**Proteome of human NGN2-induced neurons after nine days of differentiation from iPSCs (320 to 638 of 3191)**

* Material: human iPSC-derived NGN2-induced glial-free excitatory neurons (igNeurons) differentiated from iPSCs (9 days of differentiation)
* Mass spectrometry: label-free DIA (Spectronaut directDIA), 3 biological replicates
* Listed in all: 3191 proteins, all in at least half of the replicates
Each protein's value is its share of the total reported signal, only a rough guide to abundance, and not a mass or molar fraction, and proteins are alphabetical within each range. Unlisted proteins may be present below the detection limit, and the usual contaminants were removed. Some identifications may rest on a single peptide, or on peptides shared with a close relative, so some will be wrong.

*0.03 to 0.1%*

| gene name | description |
| --- | --- |
| ACAA2 | 3-ketoacyl-CoA thiolase, mitochondrial |
| ACAT1 | Acetyl-CoA acetyltransferase, mitochondrial |
| ACP1 | Low molecular weight phosphotyrosine protein phosphatase |
| ACTN4 | Alpha-actinin-4 |
| ACTR2 | Actin-related protein 2 |
| AFG3L2 | Mitochondrial inner membrane m-AAA protease component AFG3L2 |
| AKAP12 | A-kinase anchor protein 12 |
| AKR1A1 | Aldo-keto reductase family 1 member A1 |
| ALCAM | CD166 antigen |
| ALDH2 | Aldehyde dehydrogenase, mitochondrial |
| ANP32A | Acidic leucine-rich nuclear phosphoprotein 32 family member A |
| AP1B1 | AP-1 complex subunit beta-1 |
| AP1G1 | AP-1 complex subunit gamma-1 |
| AP2A1 | AP-2 complex subunit alpha-1 |
| AP2A2 | AP-2 complex subunit alpha-2 |
| AP2B1 | AP-2 complex subunit beta |
| API5 | Apoptosis inhibitor 5 |
| APRT | Adenine phosphoribosyltransferase |
| ARCN1 | Coatomer subunit delta |
| ARF4 | ADP-ribosylation factor 4 |
| ARL3 | ADP-ribosylation factor-like protein 3 |
| ARL6IP1 | ADP-ribosylation factor-like protein 6-interacting protein 1 |
| ARPC3 | Actin-related protein 2/3 complex subunit 3 |
| ARPC5 | Actin-related protein 2/3 complex subunit 5 |
| ATAD1 | Outer mitochondrial transmembrane helix translocase |
| ATAT1 | Alpha-tubulin N-acetyltransferase 1 |
| ATP1A1 | Sodium/potassium-transporting ATPase subunit alpha-1 |
| ATP1B3 | Sodium/potassium-transporting ATPase subunit beta-3 |
| ATP2B1 | Plasma membrane calcium-transporting ATPase 1 |
| ATP5ME | ATP synthase F(0) complex subunit e, mitochondrial |
| ATP5MF | ATP synthase F(0) complex subunit f, mitochondrial |
| ATP5PD | ATP synthase peripheral stalk subunit d, mitochondrial |
| ATP6V1B2 | V-type proton ATPase subunit B, brain isoform |
| BCLAF1 | Bcl-2-associated transcription factor 1 |
| BSG | Basigin |
| BUB3 | Mitotic checkpoint protein BUB3 |
| BZW2 | eIF5-mimic protein 1 |
| CADM1 | Cell adhesion molecule 1 |
| CAPRIN1 | Caprin-1 |
| CARHSP1 | Calcium-regulated heat-stable protein 1 |
| CARS1 | Cysteine--tRNA ligase, cytoplasmic |
| CASP3 | Caspase-3 |
| CD47 | Leukocyte surface antigen CD47 |
| CDC37 | Hsp90 co-chaperone Cdc37 |
| CDC42 | Cell division control protein 42 homolog |
| CEP170 | Centrosomal protein of 170 kDa |
| CFL2 | Cofilin-2 |
| CHGA | Chromogranin-A |
| CIRBP | Cold-inducible RNA-binding protein |
| CKAP4 | Cytoskeleton-associated protein 4 |
| CKMT1A | Creatine kinase U-type, mitochondrial |
| CLASP2 | CLIP-associating protein 2 |
| CLTA | Clathrin light chain A |
| CMPK1 | UMP-CMP kinase |
| CNN3 | Calponin-3 |
| CNTN1 | Contactin-1 |
| CNTN2 | Contactin-2 |
| COPA | Coatomer subunit alpha |
| CORO1A | Coronin-1A |
| CORO1B | Coronin-1B |
| COX4I1 | Cytochrome c oxidase subunit 4 isoform 1, mitochondrial |
| COX5A | Cytochrome c oxidase subunit 5A, mitochondrial |
| COX5B | Cytochrome c oxidase subunit 5B, mitochondrial |
| COX6C | Cytochrome c oxidase subunit 6C |
| CPSF6 | Cleavage and polyadenylation specificity factor subunit 6 |
| CSE1L | Exportin-2 |
| CTNNB1 | Catenin beta-1 |
| CTPS1 | CTP synthase 1 |
| CTSC | Dipeptidyl peptidase 1 |
| CTTN | Src substrate cortactin |
| CUTA | Protein CutA |
| CYB5B | Cytochrome b5 type B |
| CYB5R3 | NADH-cytochrome b5 reductase 3 |
| CYC1 | Cytochrome c1, heme protein, mitochondrial |
| DBNL | Drebrin-like protein |
| DDB1 | DNA damage-binding protein 1 |
| DDX1 | ATP-dependent RNA helicase DDX1 |
| DDX39B | Spliceosome RNA helicase DDX39B |
| DECR1 | 2,4-dienoyl-CoA reductase [(3E)-enoyl-CoA-producing], mitochondrial |
| DHX15 | ATP-dependent RNA helicase DHX15 |
| DHX9 | ATP-dependent RNA helicase A |
| DLAT | Dihydrolipoyllysine-residue acetyltransferase component of pyruvate dehydrogenase complex, mitochondrial |
| DLD | Dihydrolipoyl dehydrogenase, mitochondrial |
| DNAJC11 | DnaJ homolog subfamily C member 11 |
| DPP3 | Dipeptidyl peptidase 3 |
| DSTN | Destrin |
| DYNC1I2 | Cytoplasmic dynein 1 intermediate chain 2 |
| DYNC1LI1 | Cytoplasmic dynein 1 light intermediate chain 1 |
| DYNLL2 | Dynein light chain 2, cytoplasmic |
| ECH1 | Delta(3,5)-Delta(2,4)-dienoyl-CoA isomerase, mitochondrial |
| ECHS1 | Enoyl-CoA hydratase, mitochondrial |
| EEF1A2 | Elongation factor 1-alpha 2 |
| EIF4A3 | Eukaryotic initiation factor 4A-III |
| EIF4G2 | Eukaryotic translation initiation factor 4 gamma 2 |
| ELAVL3 | ELAV-like protein 3 |
| EPRS1 | Bifunctional glutamate/proline--tRNA ligase |
| ETFA | Electron transfer flavoprotein subunit alpha, mitochondrial |
| EWSR1 | RNA-binding protein EWS |
| FARSB | Phenylalanine--tRNA ligase beta subunit |
| FASN | Fatty acid synthase |
| FKBP3 | Peptidyl-prolyl cis-trans isomerase FKBP3 |
| FKBP4 | Peptidyl-prolyl cis-trans isomerase FKBP4 |
| FLNC | Filamin-C |
| FUS | RNA-binding protein FUS |
| GART | Trifunctional purine biosynthetic protein adenosine-3 |
| GLO1 | Lactoylglutathione lyase |
| GLS | Glutaminase kidney isoform, mitochondrial |
| GNAI3 | Guanine nucleotide-binding protein G(i) subunit alpha-3 |
| GNG2 | Guanine nucleotide-binding protein G(I)/G(S)/G(O) subunit gamma-2 |
| GNS | N-acetylglucosamine-6-sulfatase |
| GOT1 | Aspartate aminotransferase, cytoplasmic |
| GPD1L | Glycerol-3-phosphate dehydrogenase 1-like protein |
| GPHN | Gephyrin |
| GPRIN3 | G protein-regulated inducer of neurite outgrowth 3 |
| GSK3B | Glycogen synthase kinase-3 beta |
| GSTO1 | Glutathione S-transferase omega-1 |
| H1-5 | Histone H1.5 |
| HACD3 | Very-long-chain (3R)-3-hydroxyacyl-CoA dehydratase 3 |
| HADHB | Trifunctional enzyme subunit beta, mitochondrial |
| HAGH | Hydroxyacylglutathione hydrolase, mitochondrial |
| HMGB3 | High mobility group protein B3 |
| HNRNPA0 | Heterogeneous nuclear ribonucleoprotein A0 |
| HSPA4 | Heat shock 70 kDa protein 4 |
| HSPH1 | Heat shock protein 105 kDa |
| HUWE1 | E3 ubiquitin-protein ligase HUWE1 |
| HYOU1 | Hypoxia up-regulated protein 1 |
| IARS1 | Isoleucine--tRNA ligase, cytoplasmic |
| IDH2 | Isocitrate dehydrogenase [NADP], mitochondrial |
| ILF3 | Interleukin enhancer-binding factor 3 |
| IMPA1 | Inositol monophosphatase 1 |
| IMPDH2 | Inosine-5'-monophosphate dehydrogenase 2 |
| IPO9 | Importin-9 |
| IRGQ | Immunity-related GTPase family Q protein |
| LAMP1 | Lysosome-associated membrane glycoprotein 1 |
| LARS1 | Leucine--tRNA ligase, cytoplasmic |
| LASP1 | LIM and SH3 domain protein 1 |
| LIN28A | Protein lin-28 homolog A |
| LMAN1 | Protein ERGIC-53 |
| LRPPRC | Leucine-rich PPR motif-containing protein, mitochondrial |
| LRRC47 | Leucine-rich repeat-containing protein 47 |
| LYPLA2 | Acyl-protein thioesterase 2 |
| MAP1A | Microtubule-associated protein 1A |
| MAP4 | Microtubule-associated protein 4 |
| MAPRE1 | Microtubule-associated protein RP/EB family member 1 |
| MDK | Midkine |
| ME2 | NAD-dependent malic enzyme, mitochondrial |
| MTHFD1 | C-1-tetrahydrofolate synthase, cytoplasmic |
| MYEF2 | Myelin expression factor 2 |
| MYH10 | Myosin-10 |
| MYH9 | Myosin-9 |
| MYO5A | Unconventional myosin-Va |
| NAP1L4 | Nucleosome assembly protein 1-like 4 |
| NARS1 | Asparagine--tRNA ligase, cytoplasmic |
| NCL | Nucleolin |
| NCLN | BOS complex subunit NCLN |
| NDRG4 | Protein NDRG4 |
| NDUFA4 | Cytochrome c oxidase subunit NDUFA4 |
| NDUFS1 | NADH-ubiquinone oxidoreductase 75 kDa subunit, mitochondrial |
| NECAP1 | Adaptin ear-binding coat-associated protein 1 |
| NIPSNAP1 | Protein NipSnap homolog 1 |
| NOB1 | RNA-binding protein NOB1 |
| NONO | Non-POU domain-containing octamer-binding protein |
| NUDC | Nuclear migration protein nudC |
| OAT | Ornithine aminotransferase, mitochondrial |
| OCIAD2 | OCIA domain-containing protein 2 |
| OXCT1 | Succinyl-CoA:3-ketoacid coenzyme A transferase 1, mitochondrial |
| OXSR1 | Serine/threonine-protein kinase OSR1 |
| P2RX3 | P2X purinoceptor 3 |
| P4HB | Protein disulfide-isomerase |
| PA2G4 | Proliferation-associated protein 2G4 |
| PAICS | Bifunctional phosphoribosylaminoimidazole carboxylase/phosphoribosylaminoimidazole succinocarboxamide synthetase |
| PAIP1 | Polyadenylate-binding protein-interacting protein 1 |
| PAK2 | Serine/threonine-protein kinase PAK 2 |
| PCK2 | Phosphoenolpyruvate carboxykinase [GTP], mitochondrial |
| PCYOX1 | Prenylcysteine oxidase 1 |
| PDCD6IP | Programmed cell death 6-interacting protein |
| PEPD | Xaa-Pro dipeptidase |
| PGLS | 6-phosphogluconolactonase |
| PGM2L1 | Glucose 1,6-bisphosphate synthase |
| PIN1 | Peptidyl-prolyl cis-trans isomerase NIMA-interacting 1 |
| PLBD2 | Putative phospholipase B-like 2 |
| PODXL | Podocalyxin |
| POTEI | POTE ankyrin domain family member I |
| POTEJ | POTE ankyrin domain family member J |
| PPA1 | Inorganic pyrophosphatase |
| PPP1CA | Serine/threonine-protein phosphatase PP1-alpha catalytic subunit |
| PPP1R7 | Protein phosphatase 1 regulatory subunit 7 |
| PRAF2 | PRA1 family protein 2 |
| PRDX4 | Peroxiredoxin-4 |
| PREP | Prolyl endopeptidase |
| PRKAR2A | cAMP-dependent protein kinase type II-alpha regulatory subunit |
| PRKCSH | Glucosidase 2 subunit beta |
| PRPF19 | Pre-mRNA-processing factor 19 |
| PSMA3 | Proteasome subunit alpha type-3 |
| PSMA5 | Proteasome subunit alpha type-5 |
| PSMB2 | Proteasome subunit beta type-2 |
| PSMB4 | Proteasome subunit beta type-4 |
| PSMB6 | Proteasome subunit beta type-6 |
| PSMB7 | Proteasome subunit beta type-7 |
| PSMC6 | 26S proteasome regulatory subunit 10B |
| PSMD1 | 26S proteasome non-ATPase regulatory subunit 1 |
| PSMD11 | 26S proteasome non-ATPase regulatory subunit 11 |
| PSMD13 | 26S proteasome non-ATPase regulatory subunit 13 |
| PSMD2 | 26S proteasome non-ATPase regulatory subunit 2 |
| PSMD8 | 26S proteasome non-ATPase regulatory subunit 8 |
| PTPA | Serine/threonine-protein phosphatase 2A activator |
| RAB10 | Ras-related protein Rab-10 |
| RAB11B | Ras-related protein Rab-11B |
| RAB14 | Ras-related protein Rab-14 |
| RAD23B | UV excision repair protein RAD23 homolog B |
| RBM14 | RNA-binding protein 14 |
| RCN1 | Reticulocalbin-1 |
| REM2 | GTP-binding protein REM 2 |
| RPL10 | Large ribosomal subunit protein uL16 |
| RPL10A | Large ribosomal subunit protein uL1 |
| RPL27 | Large ribosomal subunit protein eL27 |
| RPL28 | Large ribosomal subunit protein eL28 |
| RPL3 | Large ribosomal subunit protein uL3 |
| RPL30 | Large ribosomal subunit protein eL30 |
| RPL6 | Large ribosomal subunit protein eL6 |
| RPL7A | Large ribosomal subunit protein eL8 |
| RPLP0 | Large ribosomal subunit protein uL10 |
| RPLP1 | Large ribosomal subunit protein P1 |
| RPLP2 | Large ribosomal subunit protein P2 |
| RPS11 | Small ribosomal subunit protein uS17 |
| RPS12 | Small ribosomal subunit protein eS12 |
| RPS16 | Small ribosomal subunit protein uS9 |
| RPS25 | Small ribosomal subunit protein eS25 |
| RPS3 | Small ribosomal subunit protein uS3 |
| RPS4X | Small ribosomal subunit protein eS4, X isoform |
| RPS6 | Small ribosomal subunit protein eS6 |
| RPS8 | Small ribosomal subunit protein eS8 |
| RPS9 | Small ribosomal subunit protein uS4 |
| RUFY3 | Protein RUFY3 |
| RUVBL1 | RuvB-like 1 |
| RUVBL2 | RuvB-like 2 |
| SAE1 | SUMO-activating enzyme subunit 1 |
| SALL2 | Sal-like protein 2 |
| SARNP | SAP domain-containing ribonucleoprotein |
| SCG2 | Secretogranin-2 |
| SDCBP | Syntenin-1 |
| SEC23A | Protein transport protein Sec23A |
| SEC31A | Protein transport protein Sec31A |
| SEPTIN10 | Septin-10 |
| SEPTIN2 | Septin-2 |
| SEPTIN3 | Neuronal-specific septin-3 |
| SEPTIN9 | Septin-9 |
| SF3B1 | Splicing factor 3B subunit 1 |
| SF3B2 | Splicing factor 3B subunit 2 |
| SF3B3 | Splicing factor 3B subunit 3 |
| SFPQ | Splicing factor, proline- and glutamine-rich |
| SFXN1 | Sideroflexin-1 |
| SGTA | Small glutamine-rich tetratricopeptide repeat-containing protein alpha |
| SH3BGRL | Adapter SH3BGRL |
| SLC25A13 | Electrogenic aspartate/glutamate antiporter SLC25A13, mitochondrial |
| SLC25A4 | ADP/ATP translocase 1 |
| SLC25A5 | ADP/ATP translocase 2 |
| SLC2A1 | Solute carrier family 2, facilitated glucose transporter member 1 |
| SNRPD2 | Small nuclear ribonucleoprotein Sm D2 |
| SNU13 | NHP2-like protein 1 |
| SNX12 | Sorting nexin-12 |
| SNX3 | Sorting nexin-3 |
| SPOCK2 | Testican-2 |
| SPTAN1 | Spectrin alpha chain, non-erythrocytic 1 |
| SPTBN1 | Spectrin beta chain, non-erythrocytic 1 |
| SRM | Spermidine synthase |
| SRP14 | Signal recognition particle 14 kDa protein |
| SRSF7 | Serine/arginine-rich splicing factor 7 |
| STOML2 | Stomatin-like protein 2, mitochondrial |
| STRAP | Serine-threonine kinase receptor-associated protein |
| STX7 | Syntaxin-7 |
| STXBP1 | Syntaxin-binding protein 1 |
| SV2A | Synaptic vesicle glycoprotein 2A |
| SYNGR3 | Synaptogyrin-3 |
| SYT1 | Synaptotagmin-1 |
| TAGLN | Transgelin |
| TARS1 | Threonine--tRNA ligase 1, cytoplasmic |
| TMED7 | Transmembrane emp24 domain-containing protein 7 |
| TMED9 | Transmembrane emp24 domain-containing protein 9 |
| TOMM70 | Mitochondrial import receptor subunit TOM70 |
| TP53I11 | Tumor protein p53-inducible protein 11 |
| TPP2 | Tripeptidyl-peptidase 2 |
| TRIM28 | Transcription intermediary factor 1-beta |
| TXNL1 | Thioredoxin-like protein 1 |
| U2AF2 | Splicing factor U2AF 65 kDa subunit |
| UBE2V1 | Ubiquitin-conjugating enzyme E2 variant 1 |
| UQCRC1 | Cytochrome b-c1 complex subunit 1, mitochondrial |
| UQCRC2 | Cytochrome b-c1 complex subunit 2, mitochondrial |
| USP14 | Ubiquitin carboxyl-terminal hydrolase 14 |
| VARS1 | Valine--tRNA ligase |
| VPS29 | Vacuolar protein sorting-associated protein 29 |
| VPS35 | Vacuolar protein sorting-associated protein 35 |
| WARS1 | Tryptophan--tRNA ligase, cytoplasmic |
| XPNPEP1 | Xaa-Pro aminopeptidase 1 |
| YARS1 | Tyrosine--tRNA ligase, cytoplasmic |
| YWHAH | 14-3-3 protein eta |

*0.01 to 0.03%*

| gene | protein |
| --- | --- |
| ARL6IP5 | PRA1 family protein 3 |
| ATP6V0D1 | V-type proton ATPase subunit d 1 |
| GAA | Lysosomal alpha-glucosidase |
| GNAI1 | Guanine nucleotide-binding protein G(i) subunit alpha-1 |
| HSDL1 | Inactive hydroxysteroid dehydrogenase-like protein 1 |
| IMMT | MICOS complex subunit MIC60 |
| LRRC59 | Leucine-rich repeat-containing protein 59 |
| PFDN2 | Prefoldin subunit 2 |
| PLIN3 | Perilipin-3 |
| PSAT1 | Phosphoserine aminotransferase |
| PSPC1 | Paraspeckle component 1 |
| RAB5C | Ras-related protein Rab-5C |
| RAP1GDS1 | Rap1 GTPase-GDP dissociation stimulator 1 |
| RPL24 | Large ribosomal subunit protein eL24 |
| SCCPDH | Saccharopine dehydrogenase-like oxidoreductase |
| SEPTIN7 | Septin-7 |
| SOD1 | Superoxide dismutase [Cu-Zn] |
| SRP9 | Signal recognition particle 9 kDa protein |
| SSB | Lupus La protein |
| TPD52 | Tumor protein D52 |
| UBE2I | SUMO-conjugating enzyme UBC9 |
| UGP2 | UTP--glucose-1-phosphate uridylyltransferase |
| YBX1 | Y-box-binding protein 1 |